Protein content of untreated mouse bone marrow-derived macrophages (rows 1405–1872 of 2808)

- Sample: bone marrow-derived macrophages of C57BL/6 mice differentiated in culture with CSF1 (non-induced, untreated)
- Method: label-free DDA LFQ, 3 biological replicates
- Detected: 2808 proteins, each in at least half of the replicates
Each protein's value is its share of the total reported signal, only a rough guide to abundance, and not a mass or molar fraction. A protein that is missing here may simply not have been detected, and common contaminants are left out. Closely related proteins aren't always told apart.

- Ddx19a: 76 ppm
- Edc4: 76 ppm
- Isoc1: 76 ppm
- Ptpra: 76 ppm
- Ethe1: 75 ppm
- Slfn5: 75 ppm
- Bag6: 75 ppm
- Rbpj: 75 ppm
- Syap1: 75 ppm
- Itga5: 75 ppm
- Fhl3: 75 ppm
- Ndrg1: 74 ppm
- Vps16: 74 ppm
- Ppp1cb: 74 ppm
- Rap1a: 74 ppm
- Sec63: 74 ppm
- Pin1: 74 ppm
- Rraga/Rragb: 73 ppm
- Anxa11: 73 ppm
- Mob1a/Mob1b: 73 ppm
- Stxbp3: 73 ppm
- Sptlc2: 73 ppm
- Usp39: 73 ppm
- Ggh: 73 ppm
- Atp6ap1: 73 ppm
- Dnajc10: 73 ppm
- Lss: 73 ppm
- Slc25a1: 72 ppm
- Tbcd: 72 ppm
- Rdh11: 72 ppm
- Ndufb10: 72 ppm
- Brcc3: 72 ppm
- Rgs10: 72 ppm
- Gatd1: 71 ppm
- Pold1: 71 ppm
- Ddx42: 71 ppm
- Memo1: 71 ppm
- Sarnp: 71 ppm
- Ilf2: 71 ppm
- Ndufs2: 71 ppm
- Top2b: 71 ppm
- F13a1: 71 ppm
- Sh3kbp1: 71 ppm
- Nln: 70 ppm
- Mtco1: 70 ppm
- Rpa1: 70 ppm
- Pgp: 70 ppm
- Impa1: 70 ppm
- Faf2: 70 ppm
- Supt5h: 69 ppm
- Cox6c: 69 ppm
- Uba6: 69 ppm
- Nup62: 69 ppm
- Crkl: 69 ppm
- Cul1: 69 ppm
- Pdcd10: 69 ppm
- Cbfb: 68 ppm
- Tmx1: 68 ppm
- Son: 68 ppm
- Myg1: 68 ppm
- Timm44: 68 ppm
- Arsb: 68 ppm
- Atp6v0c: 68 ppm
- Wdr26: 68 ppm
- Pirb: 67 ppm
- Ewsr1: 67 ppm
- Atp5f1d: 67 ppm
- Gorasp2: 67 ppm
- Ppp2r5c: 67 ppm
- Aacs: 67 ppm
- Ranbp3: 67 ppm
- Cbl: 67 ppm
- Wipf1: 67 ppm
- Ifi211: 67 ppm
- Q91V76 Ester hydrolase C11orf54 homolog: 67 ppm
- Smu1: 67 ppm
- Nt5c: 67 ppm
- Ifit1: 66 ppm
- Mat2b: 66 ppm
- Stat2: 66 ppm
- Chchd3: 66 ppm
- Ndufa8: 66 ppm
- Mogs: 66 ppm
- Cers2: 65 ppm
- Pds5a: 65 ppm
- Sirt2: 65 ppm
- Prkaa1: 65 ppm
- Ctsh: 65 ppm
- Cpne1: 65 ppm
- Bcap31: 65 ppm
- Tbc1d15: 65 ppm
- Cbx5: 65 ppm
- Dkc1: 65 ppm
- Sf3b4: 65 ppm
- Ppp1r9b: 64 ppm
- Snrpf: 64 ppm
- Akap8: 64 ppm
- Ifih1: 64 ppm
- Stk38: 63 ppm
- Spr: 63 ppm
- Commd3: 63 ppm
- Bpnt1: 63 ppm
- Themis2: 63 ppm
- Smarca4: 63 ppm
- Hmgcs1: 63 ppm
- Ptprj: 63 ppm
- Pid1: 63 ppm
- Git2: 63 ppm
- Cd2ap: 63 ppm
- Grk2: 62 ppm
- Gfpt1: 62 ppm
- Clta: 62 ppm
- Asl: 62 ppm
- Nup98: 62 ppm
- Arl11: 62 ppm
- Emd: 62 ppm
- Tomm70: 62 ppm
- Ppp5c: 62 ppm
- Cdipt: 61 ppm
- Zcchc8: 61 ppm
- Bcas2: 61 ppm
- Mavs: 61 ppm
- Bclaf1: 61 ppm
- Huwe1: 61 ppm
- Timm50: 61 ppm
- Fubp1: 61 ppm
- Pmpca: 61 ppm
- Metap1: 61 ppm
- Arl8a: 61 ppm
- Brk1: 61 ppm
- Plod3: 61 ppm
- Nfu1: 60 ppm
- Cyba: 60 ppm
- Napg: 60 ppm
- Arhgap25: 60 ppm
- Nudt5: 60 ppm
- Vps35l: 60 ppm
- Suclg2: 60 ppm
- Dync1li2: 60 ppm
- Ass1: 60 ppm
- Cdk2: 60 ppm
- Ube2l6: 60 ppm
- Hpse: 60 ppm
- Cnbp: 60 ppm, found in 2 of 3
- Skic8: 60 ppm
- Scamp3: 60 ppm
- Hspbp1: 60 ppm
- Atxn2l: 60 ppm
- Nrp2: 59 ppm
- Drg1: 59 ppm
- Clip1: 59 ppm
- Fcgr1: 59 ppm
- Pdxdc1: 59 ppm
- Snrnp40: 59 ppm
- Aldh16a1: 59 ppm
- Myo18a: 59 ppm
- Ctbp1: 59 ppm
- Spcs3: 59 ppm
- Agk: 59 ppm
- Plpbp: 59 ppm
- Rpl37a: 59 ppm
- Nisch: 59 ppm
- Tmed5: 59 ppm
- Degs1: 59 ppm
- Snx4: 59 ppm
- Sf3a2: 58 ppm
- Srsf10: 58 ppm
- Arhgap18: 58 ppm
- Pbdc1: 58 ppm
- Rab11fip5: 58 ppm
- Necap2: 58 ppm
- Cybc1: 58 ppm
- Cyp20a1: 57 ppm
- Capn1: 57 ppm
- Fkbp3: 57 ppm
- Fcgr3: 57 ppm
- Mospd2: 57 ppm
- Dhrs7: 57 ppm
- Snw1: 57 ppm
- Rbm8a: 57 ppm
- Pkn1: 57 ppm
- Bin2: 57 ppm
- Pgrmc1: 57 ppm
- Ykt6: 57 ppm
- Setd3: 57 ppm
- Sp100: 56 ppm
- Prpsap2: 56 ppm
- Mndal: 56 ppm
- Samm50: 56 ppm
- Gmfb: 56 ppm
- Ccar2: 56 ppm
- Glo1: 56 ppm
- Septin8: 56 ppm
- Ptrh2: 56 ppm
- Dtd2: 56 ppm, found in 2 of 3
- Inppl1: 56 ppm
- Purb: 56 ppm
- Ugdh: 56 ppm
- Dr1: 56 ppm
- Tmco1: 56 ppm
- Parvg: 56 ppm
- Ndufv2: 56 ppm
- Raver1: 56 ppm
- Vps11: 56 ppm
- Srrm1: 56 ppm
- Ncbp1: 56 ppm
- Sel1l: 56 ppm
- Rnf13: 56 ppm
- Adam10: 56 ppm
- Sec23a: 56 ppm
- Rrm2: 55 ppm
- Suclg1: 55 ppm
- Ttll12: 55 ppm
- Reep5: 55 ppm
- Comtd1: 55 ppm
- Bop1: 55 ppm
- Mms19: 55 ppm
- Cyth4: 55 ppm
- Htatip2: 55 ppm
- Srsf5: 55 ppm
- Gps1: 55 ppm
- Ppp1r12a: 55 ppm
- Pcyt1a: 55 ppm
- Snap29: 55 ppm
- Dock11: 54 ppm
- Irf2bp2: 54 ppm
- Glmp: 54 ppm
- Clcn7: 54 ppm
- Cbx1: 54 ppm
- Hacd3: 54 ppm
- Gpsm3: 54 ppm
- P4ha1: 54 ppm
- Nagk: 54 ppm
- Spag9: 54 ppm
- Gid8: 54 ppm
- Pnn: 54 ppm
- Nmi: 54 ppm
- Eci1: 54 ppm
- Eif3k: 54 ppm
- Dck: 54 ppm
- Rps6ka1: 53 ppm
- Lactb: 53 ppm
- Coro2a: 53 ppm
- Mocos: 53 ppm
- Sash3: 53 ppm
- Nipsnap3b: 53 ppm
- Nup133: 53 ppm
- Snrpa: 53 ppm
- Rab5b: 53 ppm
- Tmed4: 53 ppm
- Pgrmc2: 53 ppm
- Rer1: 53 ppm
- Ddx18: 52 ppm
- S100a13: 52 ppm
- Acad9: 52 ppm
- Rpl35a: 52 ppm
- Wdr12: 52 ppm
- Mtarc2: 52 ppm
- Stat5a: 52 ppm
- Ahcyl1: 52 ppm
- Cdk18: 52 ppm
- Ifi35: 52 ppm
- Nek9: 52 ppm
- Pfdn2: 52 ppm
- Lsm2: 51 ppm
- Nop2: 51 ppm
- Emc3: 51 ppm
- H6pd: 51 ppm
- Ppp1r14b: 51 ppm
- Lrrc47: 51 ppm
- Sec11a: 51 ppm
- Abcb7: 50 ppm
- Psmb10: 50 ppm
- Ogt: 50 ppm
- Plrg1: 50 ppm
- Emc7: 50 ppm
- Gstp1/Gstp2: 50 ppm
- Pccb: 50 ppm
- Dhx58: 50 ppm
- Hmbs: 50 ppm
- Gclc: 50 ppm
- Aup1: 50 ppm
- Psmd9: 50 ppm
- C5ar1: 50 ppm
- Lsm7: 50 ppm
- Rnps1: 50 ppm
- Itpa: 50 ppm
- Tmx4: 50 ppm
- U2surp: 50 ppm
- Fcho2: 50 ppm
- Oxsr1: 50 ppm
- Epn1: 50 ppm
- Rbm25: 50 ppm
- Cebpb: 50 ppm
- Decr1: 50 ppm
- Emb: 50 ppm
- Lcp2: 49 ppm
- Atp13a1: 49 ppm
- Marcksl1: 49 ppm
- Hmcn1: 49 ppm
- Rpe: 49 ppm
- Cpne2: 49 ppm
- Tcof1: 49 ppm
- Rbm47: 49 ppm
- Cbr3: 49 ppm
- Vps28: 49 ppm
- Ncaph: 49 ppm
- Nptn: 49 ppm
- Akr1c13: 49 ppm
- Dis3: 49 ppm
- Tiprl: 49 ppm
- Vps39: 49 ppm
- Mboat7: 49 ppm
- Pycr2: 49 ppm
- Nub1: 49 ppm
- Birc6: 49 ppm
- Scamp2: 49 ppm
- Ergic1: 48 ppm
- Ppp6r3: 48 ppm
- Golph3: 48 ppm
- Rprd1b: 48 ppm
- Polr2a: 48 ppm
- Hs1bp3: 48 ppm
- Stk10: 48 ppm
- Srrt: 48 ppm
- Itm2b: 48 ppm
- Actr1b: 48 ppm
- Endod1: 48 ppm
- Dglucy: 48 ppm
- Uba3: 48 ppm
- Vps33a: 48 ppm
- Gcsh: 47 ppm
- Pgm2: 47 ppm
- Helz2: 47 ppm
- Lsm5: 47 ppm
- Yif1b: 47 ppm
- Drg2: 47 ppm
- Mecr: 47 ppm
- Tmem214: 47 ppm
- Srpra: 47 ppm
- Trim14: 47 ppm
- Naa40: 47 ppm
- Acp1: 47 ppm
- Ppp1r18: 47 ppm
- Creld2: 46 ppm
- Rfc4: 46 ppm
- Arl6ip1: 46 ppm
- Kntc1: 46 ppm
- Ptpn12: 46 ppm
- Rassf4: 46 ppm
- Far1: 46 ppm
- Atp5mk: 46 ppm, found in 2 of 3
- Flot2: 46 ppm
- Srprb: 46 ppm
- Pml: 46 ppm
- Dpm1: 46 ppm
- Zpr1: 46 ppm
- Npm3: 46 ppm, found in 2 of 3
- Galnt7: 45 ppm
- Nudt2: 45 ppm
- Osbpl9: 45 ppm
- Lamtor2: 45 ppm
- Trip12: 45 ppm
- Gapvd1: 45 ppm
- Pspc1: 45 ppm
- Hmgb3: 45 ppm
- Apip: 45 ppm
- Parp9: 45 ppm
- Rbms1: 44 ppm
- Gpx4: 44 ppm
- Sord: 44 ppm
- Stat6: 44 ppm
- Rpl36a: 44 ppm
- Ebp: 44 ppm
- Vrk1: 44 ppm
- Crlf3: 44 ppm
- Jak1: 44 ppm
- Pitpnb: 44 ppm
- Golga2: 44 ppm
- Ripk1: 44 ppm
- Prpf40a: 44 ppm
- Vma22: 44 ppm
- Ncln: 44 ppm
- Gdi1: 44 ppm
- Sgta: 44 ppm
- Itsn2: 44 ppm
- Scamp1: 44 ppm
- Opa1: 44 ppm
- Arrb1: 44 ppm
- Stt3b: 44 ppm
- Ciapin1: 44 ppm
- Wnk1: 43 ppm
- Ampd3: 43 ppm
- Pin4: 43 ppm
- Add1: 43 ppm
- Arpp19: 43 ppm
- Mapre2: 43 ppm
- Map2k2: 43 ppm
- Ufd1: 43 ppm
- Rfc5: 43 ppm
- Isoc2a: 43 ppm
- Nsdhl: 43 ppm
- Ap2s1: 43 ppm
- Gdpd1: 43 ppm
- Trmt112: 42 ppm
- Tap1: 42 ppm
- Nup160: 42 ppm
- Tial1: 42 ppm
- Mcl1: 42 ppm
- Srp14: 42 ppm
- Ube2c: 42 ppm
- Ftsj3: 42 ppm
- Gk: 42 ppm
- Mtx2: 42 ppm
- Adpgk: 42 ppm
- Cops7a: 42 ppm
- Sec31b: 42 ppm
- Osbp: 42 ppm
- Lsm8: 42 ppm
- Ppp4c: 42 ppm
- Adam17: 42 ppm
- Wdr82: 42 ppm
- Bola2: 42 ppm
- Ralb: 42 ppm
- Tyms: 42 ppm
- Sympk: 42 ppm
- Nfkb2: 41 ppm
- Gtf2i: 41 ppm
- Glrx5: 41 ppm
- Spag7: 41 ppm
- Syngr1: 41 ppm
- Itgb5: 41 ppm
- Fgd3: 41 ppm
- Txn2: 41 ppm
- Erlin1: 41 ppm
- Hgsnat: 41 ppm, found in 2 of 3
- Nhlrc3: 41 ppm
- Tbk1: 40 ppm
- Sfxn3: 40 ppm
- Dbt: 40 ppm
- Cep170: 40 ppm
- Dnase2: 40 ppm
- Lsm3: 40 ppm
- Uba5: 40 ppm
- Psip1: 40 ppm
- Sts: 40 ppm
- Lmf2: 40 ppm
- Tnfaip2: 40 ppm
- Enoph1: 40 ppm
- Pip4k2a: 40 ppm
- Atp1a3: 40 ppm
- Naa50: 40 ppm
- Smarcd2: 40 ppm
- Sec23ip: 39 ppm
- Thop1: 39 ppm
- Gak: 39 ppm
- Ipo11: 39 ppm
- Ndufb9: 39 ppm
- Rap2c: 39 ppm
- Synj1: 39 ppm
- Pex19: 39 ppm
- Nmral1: 39 ppm
- Ubqln2: 39 ppm
- Epb41: 39 ppm
- Timm8a1: 39 ppm
- Sec61g: 39 ppm
- Gsk3b: 39 ppm
- Ctcf: 39 ppm